== Rattus norvegicus Cacnb3 – Voltage-dependent L-type calcium channel subunit beta-3 ==

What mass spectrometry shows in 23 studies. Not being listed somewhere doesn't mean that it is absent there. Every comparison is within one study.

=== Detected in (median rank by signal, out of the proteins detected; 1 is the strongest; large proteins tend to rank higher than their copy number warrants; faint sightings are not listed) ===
- spinal cord [rank 960 of 6200 (3 studies, 290 to 2300)]
- skeletal muscle [rank 580 of 1700 (1 study)]
- frontal cortex [rank 2400 of 6700 (1 study)]
- medial amygdala [rank 2000 of 4500 (1 study)]
- brain [rank 1700 of 3300 (3 studies, 1400 to 3800)]
- INS-1E cells [rank 3000 of 10000 (1 study)]
- cerebral cortex [rank 2000 of 3900 (1 study)]
- hippocampus [rank 2400 of 5200 (6 studies, 2200 to 2900)]
- neurointermediate lobe of pituitary [rank 2900 of 7400 (2 studies, 2900 to 3000)]
- cerebellum molecular layer [rank 2600 of 5100 (1 study)]
- nucleus accumbens [rank 2800 of 5900 (2 studies, 2700 to 2800)]
- INS-1 cells [rank 2800 of 5000 (1 study)]
- medial prefrontal cortex [rank 3000 of 4500 (1 study)]
- cortical neurons [rank 3200 of 4700 (1 study)]

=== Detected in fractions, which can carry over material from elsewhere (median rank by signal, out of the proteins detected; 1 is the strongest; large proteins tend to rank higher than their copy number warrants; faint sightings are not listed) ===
- INS-1E cells, cytoplasm [rank 1700 of 6800 (1 study)]
- INS-1E cells, nucleus [rank 2600 of 9300 (1 study)]

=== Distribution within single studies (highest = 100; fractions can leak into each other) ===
- skeletal muscle 100, brain 33
- fractions of INS-1E cells: cytoplasm 100, nucleus 59, whole 43, membranes 38

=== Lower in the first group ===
- rat INS-1E insulinoma cells; thapsigargin 200 nM (16 h) vs untreated: 1.3x (n=2)
- rat INS-1E insulinoma cells; thapsigargin 200 nM (24 h) vs untreated: 1.3x (n=2)

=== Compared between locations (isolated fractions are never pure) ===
- Rattus norvegicus INS-1E cells; cytoplasm vs total lysate: 1.8x higher (n=3)
- Rattus norvegicus; liver vs brain: quantified only in brain (n=8, technical repeats)
- Rattus norvegicus; skeletal muscle vs heart: quantified only in muscle (n=8, technical repeats)